11-Deoxycortisol

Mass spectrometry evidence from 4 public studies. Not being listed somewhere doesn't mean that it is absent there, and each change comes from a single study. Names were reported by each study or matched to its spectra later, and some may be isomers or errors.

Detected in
skin (Homo sapiens)  1 study
blood plasma (Homo sapiens)  1 study
blood plasma (Macaca mulatta)  1 study
cerebral cortex (Mus musculus)  1 study